# Drosophila melanogaster FI22810p1 (Dmel\CG5853) [Q9VL61]

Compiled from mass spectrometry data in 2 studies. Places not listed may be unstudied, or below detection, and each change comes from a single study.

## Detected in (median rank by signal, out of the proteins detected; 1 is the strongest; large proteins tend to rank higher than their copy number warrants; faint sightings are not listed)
- prepupa | #2000 of 6900 (1 study)
- larva | #1800 of 5100 (2 studies, 1400 to 2200)

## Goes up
- fat body of third instar Drosophila melanogaster larvae | POLγ exonuclease-deficient mtDNA mutator vs tamas wild-type control | 10× (n=4)